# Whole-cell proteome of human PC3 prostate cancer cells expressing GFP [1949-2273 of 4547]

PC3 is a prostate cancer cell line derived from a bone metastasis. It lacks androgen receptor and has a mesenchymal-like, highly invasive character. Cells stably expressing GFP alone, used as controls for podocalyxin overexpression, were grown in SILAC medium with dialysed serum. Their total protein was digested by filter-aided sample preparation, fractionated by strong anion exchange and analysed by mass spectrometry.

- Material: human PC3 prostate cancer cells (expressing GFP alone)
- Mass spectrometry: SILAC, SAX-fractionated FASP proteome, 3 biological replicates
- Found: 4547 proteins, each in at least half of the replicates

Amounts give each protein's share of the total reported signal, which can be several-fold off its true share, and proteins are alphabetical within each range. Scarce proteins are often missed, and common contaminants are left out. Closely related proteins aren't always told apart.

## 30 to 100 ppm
symbol	protein_id	protein
AACS	Q86V21	Acetoacetyl-CoA synthetase
AASDHPPT	Q9NRN7	L-aminoadipate-semialdehyde dehydrogenase-phosphopantetheinyl transferase
ABI2	Q9NYB9	Abl interactor 2
ACAD9	Q9H845	Complex I assembly factor ACAD9, mitochondrial
ACOT8	O14734	Acyl-coenzyme A thioesterase 8
ADNP	Q9H2P0	Activity-dependent neuroprotector homeobox protein
AGRN	O00468	Agrin
AIDA	Q96BJ3	Axin interactor, dorsalization-associated protein
AK6	Q9Y3D8	Adenylate kinase isoenzyme 6
AKAP8L	Q9ULX6	A-kinase anchor protein 8-like
AKR1C3/AKR1C1	P42330	Aldo-keto reductase family 1 member C3
ANTXR2	P58335	Anthrax toxin receptor 2
APOBEC3G	Q9HC16	DNA dC->dU-editing enzyme APOBEC-3G
APOO	Q9BUR5	MICOS complex subunit MIC26
ARFGEF1	Q9Y6D6	Brefeldin A-inhibited guanine nucleotide-exchange protein 1
ARFIP1	P53367	Arfaptin-1
ARFIP2	P53365	Arfaptin-2
ARHGAP5	Q13017	Rho GTPase-activating protein 5
ASCC3	Q8N3C0	Activating signal cointegrator 1 complex subunit 3
ATP6AP1	Q15904	V-type proton ATPase subunit S1
ATP6V1G1/ATP6V1G2	O75348	V-type proton ATPase subunit G 1
BAD	Q92934	Bcl2-associated agonist of cell death
BCAM	P50895	Basal cell adhesion molecule
BIN1	O00499	Myc box-dependent-interacting protein 1
BUD31	P41223	Protein BUD31 homolog
BYSL	Q13895	Bystin
C11orf54	Q9H0W9	Ester hydrolase C11orf54
C2CD2	Q9Y426	C2 domain-containing protein 2
CARMIL1	Q5VZK9	F-actin-uncapping protein LRRC16A
CC2D1A	Q6P1N0	Coiled-coil and C2 domain-containing protein 1A
CCAR1	Q8IX12	Cell division cycle and apoptosis regulator protein 1
CDC42BPA	Q5VT25	Serine/threonine-protein kinase MRCK alpha
CDH11	P55287	Cadherin-11
CEBPZ	Q03701	CCAAT/enhancer-binding protein zeta
CHMP2A	O43633	Charged multivesicular body protein 2a
CHMP3	Q9Y3E7	Charged multivesicular body protein 3
CHMP4A	Q9BY43	Charged multivesicular body protein 4a
CHMP5	Q9NZZ3	Charged multivesicular body protein 5
CIRBP	Q14011	Cold-inducible RNA-binding protein
CISD2	Q8N5K1	CDGSH iron-sulfur domain-containing protein 2
CLASP2	O75122	CLIP-associating protein 2
CLEC3B	P05452	Tetranectin
CLNS1A	P54105	Methylosome subunit pICln
CLPTM1	O96005	Putative lipid scramblase CLPTM1
COA3	Q9Y2R0	Cytochrome c oxidase assembly factor 3 homolog, mitochondrial
COLGALT1	Q8NBJ5	Procollagen galactosyltransferase 1
COX17	Q14061	Cytochrome c oxidase copper chaperone
CRABP1	P29762	Cellular retinoic acid-binding protein 1
CRKL	P46109	Crk-like protein
CTSC	P53634	Dipeptidyl peptidase 1
CUL4A	Q13619	Cullin-4A
DBT	P11182	Lipoamide acyltransferase component of branched-chain alpha-keto acid dehydrogenase complex, mitochondrial
DCAF13	Q9NV06	DDB1- and CUL4-associated factor 13
DCAF7	P61962	DDB1- and CUL4-associated factor 7
DCAF8/PEX19	Q5TAQ9	DDB1- and CUL4-associated factor 8
DDX47	Q9H0S4	Probable ATP-dependent RNA helicase DDX47
DEGS1	O15121	Sphingolipid delta(4)-desaturase DES1
DFFA	O00273	DNA fragmentation factor subunit alpha
DHCR24	Q15392	Delta(24)-sterol reductase
DNASE2	O00115	Deoxyribonuclease-2-alpha
DOCK5	Q9H7D0	Dedicator of cytokinesis protein 5
DPM1	O60762	Dolichol-phosphate mannosyltransferase subunit 1
DR1	Q01658	Protein Dr1
DSP	P15924	Desmoplakin
DYNLL2	Q96FJ2	Dynein light chain 2, cytoplasmic
ECPAS	Q5VYK3	Proteasome adapter and scaffold protein ECM29
EIF3H	O15372	Eukaryotic translation initiation factor 3 subunit H
ELAC2	Q9BQ52	Zinc phosphodiesterase ELAC protein 2
EMG1	Q92979	Ribosomal RNA small subunit methyltransferase NEP1
EPS15	P42566	Epidermal growth factor receptor substrate 15
EPS8L2	Q9H6S3	Epidermal growth factor receptor kinase substrate 8-like protein 2
ERI3	O43414	ERI1 exoribonuclease 3
ERP44	Q9BS26	Endoplasmic reticulum resident protein 44
ETHE1	O95571	Persulfide dioxygenase ETHE1, mitochondrial
FAH	P16930	Fumarylacetoacetase
FAM241B	Q96D05	Protein FAM241B
FAM3C	Q92520	Protein FAM3C
FAM98A	Q8NCA5	Protein FAM98A
FBP1	P09467	Fructose-1,6-bisphosphatase 1
FBXO2	Q9UK22	F-box only protein 2
FNTA	P49354	Protein farnesyltransferase/geranylgeranyltransferase type-1 subunit alpha
GAK	O14976	Cyclin-G-associated kinase
GALNT13	Q8IUC8	Polypeptide N-acetylgalactosaminyltransferase 13
GCDH	Q92947	Glutaryl-CoA dehydrogenase, mitochondrial
GCLC	P48506	Glutamate--cysteine ligase catalytic subunit
GNAI3	P08754	Guanine nucleotide-binding protein G(i) subunit alpha-3
GPX1	P07203	Glutathione peroxidase 1
GRN	P28799	Progranulin
GSTK1	Q9Y2Q3	Glutathione S-transferase kappa 1
GUK1	Q16774	Guanylate kinase
HIBCH	Q6NVY1	3-hydroxyisobutyryl-CoA hydrolase, mitochondrial
HLTF	Q14527	Helicase-like transcription factor
HSDL2	Q6YN16	Hydroxysteroid dehydrogenase-like protein 2
HSPA4L	O95757	Heat shock 70 kDa protein 4L
ILKAP	Q9H0C8	Integrin-linked kinase-associated serine/threonine phosphatase 2C
IMPDH1	P20839	Inosine-5'-monophosphate dehydrogenase 1
IRGQ	Q8WZA9	Immunity-related GTPase family Q protein
IST1	P53990	IST1 homolog
ITGA1	P56199	Integrin alpha-1
JAGN1	Q8N5M9	Protein jagunal homolog 1
KPNA1	P52294	Importin subunit alpha-5
KPNA3	O00505	Importin subunit alpha-4
KRI1	Q8N9T8	Protein KRI1 homolog
LAS1L	Q9Y4W2	Ribosomal biogenesis protein LAS1L
LBR	Q14739	Delta(14)-sterol reductase LBR
LDLR	P01130	Low-density lipoprotein receptor
LMAN2L	Q9H0V9	VIP36-like protein
LNPEP	Q9UIQ6	Leucyl-cystinyl aminopeptidase
LRBA	P50851	Lipopolysaccharide-responsive and beige-like anchor protein
LRRC8E	Q6NSJ5	Volume-regulated anion channel subunit LRRC8E
LSG1	Q9H089	Large subunit GTPase 1 homolog
LYPLAL1	Q5VWZ2	Lysophospholipase-like protein 1
MAX	P61244	Protein max
MBLAC2	Q68D91	Acyl-coenzyme A thioesterase MBLAC2
MCCC2	Q9HCC0	Methylcrotonoyl-CoA carboxylase beta chain, mitochondrial
MCRIP1	C9JLW8	Mapk-regulated corepressor-interacting protein 1
MEMO1	Q9Y316	Protein MEMO1
MKI67	P46013	Proliferation marker protein Ki-67
MKRN2	Q9H000	E3 ubiquitin-protein ligase makorin-2
MPP2	Q14168	MAGUK p55 subfamily member 2
MRI1	Q9BV20	Methylthioribose-1-phosphate isomerase
MRPL49	Q13405	Large ribosomal subunit protein mL49
MRPS17	Q9Y2R5	Small ribosomal subunit protein uS17m
MRPS35	P82673	Small ribosomal subunit protein mS35
MT-ATP8	P03928	ATP synthase F(0) complex subunit 8
MTCH1	Q9NZJ7	Mitochondrial carrier homolog 1
MYO1D	O94832	Unconventional myosin-Id
NDUFA12	Q9UI09	NADH dehydrogenase [ubiquinone] 1 alpha subcomplex subunit 12
NDUFAF4	Q9P032	NADH dehydrogenase [ubiquinone] 1 alpha subcomplex assembly factor 4
NDUFS4	O43181	NADH dehydrogenase [ubiquinone] iron-sulfur protein 4, mitochondrial
NDUFS7	O75251	NADH dehydrogenase [ubiquinone] iron-sulfur protein 7, mitochondrial
NDUFV2	P19404	NADH dehydrogenase [ubiquinone] flavoprotein 2, mitochondrial
NECAP2	Q9NVZ3	Adaptin ear-binding coat-associated protein 2
NEMF	O60524	Ribosome quality control complex subunit NEMF
NF2	P35240	Merlin
NOC4L	Q9BVI4	Nucleolar complex protein 4 homolog
NOL6	Q9H6R4	Nucleolar protein 6
NOL9	Q5SY16	Polynucleotide 5'-hydroxyl-kinase NOL9
NOLC1	Q14978	Nucleolar and coiled-body phosphoprotein 1
NT5C3A	Q9H0P0	Cytosolic 5'-nucleotidase 3A
NUDT2	P50583	Bis(5'-nucleosyl)-tetraphosphatase [asymmetrical]
NUP188	Q5SRE5	Nucleoporin NUP188
NUP37	Q8NFH4	Nucleoporin Nup37
NUP50	Q9UKX7	Nuclear pore complex protein Nup50
NUP62	P37198	Nuclear pore glycoprotein p62
OGA	O60502	Protein O-GlcNAcase
OXA1L	Q15070	Mitochondrial inner membrane protein OXA1L
P4HA2	O15460	Prolyl 4-hydroxylase subunit alpha-2
PARVA	Q9NVD7	Alpha-parvin
PDCD11	Q14690	Protein RRP5 homolog
PDPR	Q8NCN5	Pyruvate dehydrogenase phosphatase regulatory subunit, mitochondrial
PEX14	O75381	Peroxisomal membrane protein PEX14
PGM2L1	Q6PCE3	Glucose 1,6-bisphosphate synthase
PHPT1	Q9NRX4	14 kDa phosphohistidine phosphatase
PIR	O00625	Pirin
PITPNA	Q00169	Phosphatidylinositol transfer protein alpha isoform
PLAA	Q9Y263	Phospholipase A-2-activating protein
PLAU	P00749	Urokinase-type plasminogen activator
PMM2	O15305	Phosphomannomutase 2
PNN	Q9H307	Pinin
POLD1	P28340	DNA polymerase delta catalytic subunit
POLE3	Q9NRF9	DNA polymerase epsilon subunit 3
POLR2H	P52434	DNA-directed RNA polymerases I, II, and III subunit RPABC3
PPIP5K2	O43314	Inositol hexakisphosphate and diphosphoinositol-pentakisphosphate kinase 2
PPP4R3B	Q5MIZ7	Serine/threonine-protein phosphatase 4 regulatory subunit 3B
PPP6C	O00743	Serine/threonine-protein phosphatase 6 catalytic subunit
PRIM1	P49642	DNA primase small subunit
PRP4K	Q13523	Serine/threonine-protein kinase PRP4 homolog
PSPH	P78330	Phosphoserine phosphatase
PTRHD1	Q6GMV3	Putative peptidyl-tRNA hydrolase PTRHD1
PUM1	Q14671	Pumilio homolog 1
QSOX1	O00391	Sulfhydryl oxidase 1
RAB3D	O95716	Ras-related protein Rab-3D
RAB5B	P61020	Ras-related protein Rab-5B
RAD21	O60216	Double-strand-break repair protein rad21 homolog
RAI14	Q9P0K7	Ankycorbin
RAP2B	P61225	Ras-related protein Rap-2b
RCL1	Q9Y2P8	RNA 3'-terminal phosphate cyclase-like protein
RCN2	Q14257	Reticulocalbin-2
RFC3	P40938	Replication factor C subunit 3
RIDA	P52758	2-iminobutanoate/2-iminopropanoate deaminase
RPE	Q96AT9	Ribulose-phosphate 3-epimerase
RPRD2	Q5VT52	Regulation of nuclear pre-mRNA domain-containing protein 2
RRAGB/RRAGA	Q5VZM2	Ras-related GTP-binding protein B
RRP12	Q5JTH9	RRP12-like protein
RRS1	Q15050	Ribosome biogenesis regulatory protein homolog
RTCA	O00442	RNA 3'-terminal phosphate cyclase
RTF2	Q9BY42	Replication termination factor 2
RUFY1	Q96T51	RUN and FYVE domain-containing protein 1
SAP18	O00422	Histone deacetylase complex subunit SAP18
SERPINB1	P30740	Leukocyte elastase inhibitor
SETD3	Q86TU7	Actin-histidine N-methyltransferase
SHMT1	P34896	Serine hydroxymethyltransferase, cytosolic
SLC38A1	Q9H2H9	Sodium-coupled neutral amino acid symporter 1
SMARCE1	Q969G3	SWI/SNF-related matrix-associated actin-dependent regulator of chromatin subfamily E member 1
SNAP29	O95721	Synaptosomal-associated protein 29
SNX27	Q96L92	Sorting nexin-27
SRA1	Q9HD15	Steroid receptor RNA activator 1
STIM1	Q13586	Stromal interaction molecule 1
STK39	Q9UEW8	STE20/SPS1-related proline-alanine-rich protein kinase
SYNE2	Q8WXH0	Nesprin-2
TBCE	Q15813	Tubulin-specific chaperone E
TFB2M	Q9H5Q4	Dimethyladenosine transferase 2, mitochondrial
TFPI2	P48307	Tissue factor pathway inhibitor 2
TJP2	Q9UDY2	Tight junction protein 2
TMEM214	Q6NUQ4	Transmembrane protein 214
TMEM263	Q8WUH6	Transmembrane protein 263
TOR1AIP1	Q5JTV8	Torsin-1A-interacting protein 1
TP53I3	Q53FA7	Quinone oxidoreductase PIG3
TPRG1L	Q5T0D9	Tumor protein p63-regulated gene 1-like protein
TPX2	Q9ULW0	Targeting protein for Xklp2
TRIO	O75962	Triple functional domain protein
TRIP12	Q14669	E3 ubiquitin-protein ligase TRIP12
TRMT112	Q9UI30	Multifunctional methyltransferase subunit TRM112-like protein
TSFM	P43897	Elongation factor Ts, mitochondrial
TSR1	Q2NL82	Pre-rRNA-processing protein TSR1 homolog
TTC4	O95801	Tetratricopeptide repeat protein 4
TYW5	A2RUC4	tRNA wybutosine-synthesizing protein 5
UBE2G2	P60604	Ubiquitin-conjugating enzyme E2 G2
UBE3A	Q05086	Ubiquitin-protein ligase E3A
UBLCP1	Q8WVY7	Ubiquitin-like domain-containing CTD phosphatase 1
UBQLN2	Q9UHD9	Ubiquilin-2
UBQLN4	Q9NRR5	Ubiquilin-4
UQCRQ	O14949	Cytochrome b-c1 complex subunit 8
USP15	Q9Y4E8	Ubiquitin carboxyl-terminal hydrolase 15
USP47	Q96K76	Ubiquitin carboxyl-terminal hydrolase 47
UTP15	Q8TED0	U3 small nucleolar RNA-associated protein 15 homolog
UTP6	Q9NYH9	U3 small nucleolar RNA-associated protein 6 homolog
VPS33A	Q96AX1	Vacuolar protein sorting-associated protein 33A
VPS4B	O75351	Vacuolar protein sorting-associated protein 4B
VPS50	Q96JG6	Syndetin
WDR43	Q15061	WD repeat-containing protein 43
YIF1A	O95070	Protein YIF1A
YIPF5	Q969M3	Protein YIPF5
YME1L1	Q96TA2	ATP-dependent zinc metalloprotease YME1L1
YTHDF3	Q7Z739	YTH domain-containing family protein 3
ZMAT2	Q96NC0	Zinc finger matrin-type protein 2
ZRANB2	O95218	Zinc finger Ran-binding domain-containing protein 2

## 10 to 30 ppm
gene	protein_id	protein
ADAR	P55265	Double-stranded RNA-specific adenosine deaminase
ARL2	P36404	ADP-ribosylation factor-like protein 2
ATL2	Q8NHH9	Atlastin-2
ATP6V1F	Q16864	V-type proton ATPase subunit F
BABAM2	Q9NXR7	BRISC and BRCA1-A complex member 2
BAZ1B	Q9UIG0	Tyrosine-protein kinase BAZ1B
CAMSAP2	Q08AD1	Calmodulin-regulated spectrin-associated protein 2
CDC16	Q13042	Cell division cycle protein 16 homolog
CFAP20	Q9Y6A4	Cilia- and flagella-associated protein 20
CKS1B	P61024	Cyclin-dependent kinases regulatory subunit 1
CLGN	O14967	Calmegin
CMTR1	Q8N1G2	Cap-specific mRNA (nucleoside-2'-O-)-methyltransferase 1
COASY	Q13057	Bifunctional coenzyme A synthase
COPS8	Q99627	COP9 signalosome complex subunit 8
CSRP2	Q16527	Cysteine and glycine-rich protein 2
CTNNBL1	Q8WYA6	Beta-catenin-like protein 1
DARS2	Q6PI48	Aspartate--tRNA ligase, mitochondrial
DLG1	Q12959	Disks large homolog 1
DNAJC10	Q8IXB1	DnaJ homolog subfamily C member 10
DNPEP	Q9ULA0	Aspartyl aminopeptidase
DOCK7	Q96N67	Dedicator of cytokinesis protein 7
DSG2	Q14126	Desmoglein-2
DYNLT3	P51808	Dynein light chain Tctex-type 3
EEA1	Q15075	Early endosome antigen 1
EXOC1	Q9NV70	Exocyst complex component 1
FAHD1	Q6P587	Oxaloacetate tautomerase FAHD1, mitochondrial
FST	P19883	Follistatin
GADD45GIP1	Q8TAE8	Large ribosomal subunit protein mL64
GAMT	Q14353	Guanidinoacetate N-methyltransferase
GCLM	P48507	Glutamate--cysteine ligase regulatory subunit
GLB1	P16278	Beta-galactosidase
GLTP	Q9NZD2	Glycolipid transfer protein
GNL2	Q13823	Nucleolar GTP-binding protein 2
GPD1L	Q8N335	Glycerol-3-phosphate dehydrogenase 1-like protein
H1-2	P16403	Histone H1.2
HARS2	P49590	Histidine--tRNA ligase, mitochondrial
HEXB	P07686	Beta-hexosaminidase subunit beta
HNRNPLL	Q8WVV9	Heterogeneous nuclear ribonucleoprotein L-like
HSPA2	P54652	Heat shock-related 70 kDa protein 2
INTS3	Q68E01	Integrator complex subunit 3
KLC2	Q9H0B6	Kinesin light chain 2
LANCL2	Q9NS86	LanC-like protein 2
LCLAT1	Q6UWP7	Lysocardiolipin acyltransferase 1
LPP	Q93052	Lipoma-preferred partner
LRRC40	Q9H9A6	Leucine-rich repeat-containing protein 40
LSM6	P62312	U6 snRNA-associated Sm-like protein LSm6
MCAM	P43121	Cell surface glycoprotein MUC18
MCFD2	Q8NI22	Multiple coagulation factor deficiency protein 2
MEAK7	Q6P9B6	MTOR-associated protein MEAK7
MFAP1	P55081	Microfibrillar-associated protein 1
MLPH	Q9BV36	Melanophilin
MRE11	P49959	Double-strand break repair protein MRE11
MRPL40	Q9NQ50	Large ribosomal subunit protein mL40
MRPS34	P82930	Small ribosomal subunit protein mS34
MSTO1	Q9BUK6	Protein misato homolog 1
MTARC1	Q5VT66	Mitochondrial amidoxime-reducing component 1
NDUFS6	O75380	NADH dehydrogenase [ubiquinone] iron-sulfur protein 6, mitochondrial
NT5DC3	Q86UY8	5'-nucleotidase domain-containing protein 3
OTUD6B	Q8N6M0	Deubiquitinase OTUD6B
PDS5B	Q9NTI5	Sister chromatid cohesion protein PDS5 homolog B
PELP1	Q8IZL8	Proline-, glutamic acid- and leucine-rich protein 1
PI4K2A	Q9BTU6	Phosphatidylinositol 4-kinase type 2-alpha
PPFIBP1	Q86W92	Liprin-beta-1
PPIL3	Q9H2H8	Peptidyl-prolyl cis-trans isomerase-like 3
PPP1R10	Q96QC0	Serine/threonine-protein phosphatase 1 regulatory subunit 10
PPP2R2A	P63151	Serine/threonine-protein phosphatase 2A 55 kDa regulatory subunit B alpha isoform
PRPS2	P11908	Ribose-phosphate pyrophosphokinase 2
PTTG1IP	P53801	Pituitary tumor-transforming gene 1 protein-interacting protein
PUM3	Q15397	Pumilio homolog 3
RABGAP1	Q9Y3P9	Rab GTPase-activating protein 1
RELCH	Q9P260	RAB11-binding protein RELCH
RNPS1	Q15287	RNA-binding protein with serine-rich domain 1
SDF2L1	Q9HCN8	Stromal cell-derived factor 2-like protein 1
SERPINB8	P50452	Serpin B8
SRSF10/SRSF12	O75494	Serine/arginine-rich splicing factor 10
STK38	Q15208	Serine/threonine-protein kinase 38
TIMM50	Q3ZCQ8	Mitochondrial import inner membrane translocase subunit TIM50
TMED1	Q13445	Transmembrane emp24 domain-containing protein 1
TMEM230	Q96A57	Transmembrane protein 230
TMEM87A	Q8NBN3	Transmembrane protein 87A
TSPAN8	P19075	Tetraspanin-8
TXNL4A	P83876	Thioredoxin-like protein 4A
UBA3	Q8TBC4	NEDD8-activating enzyme E1 catalytic subunit
VPS11	Q9H270	Vacuolar protein sorting-associated protein 11 homolog
VPS18	Q9P253	Vacuolar protein sorting-associated protein 18 homolog
YIPF3	Q9GZM5	Protein YIPF3
YLPM1	P49750	YLP motif-containing protein 1